Drosophila melanogaster Black, isoform A (b)

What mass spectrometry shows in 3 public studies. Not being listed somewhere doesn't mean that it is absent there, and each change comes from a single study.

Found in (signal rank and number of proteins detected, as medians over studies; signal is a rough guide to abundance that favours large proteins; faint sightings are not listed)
prepupa  no. 1900 of 6900 (1 study)

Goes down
salm knockdown vs wild type, in indirect flight muscles of adult Drosophila melanogaster: 1.9× (n=2)

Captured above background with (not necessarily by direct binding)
meta-loop anchor L34_A39 DNA vs control DNA pull-down, in DNA pull-downs of in vitro assembled chromatin from Drosophila melanogaster embryo extract incubated with adult head nuclear extract: 2.2× (n=3)

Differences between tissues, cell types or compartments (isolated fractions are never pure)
jump muscle vs flight muscle, in Drosophila melanogaster: 3.3× lower (n=2)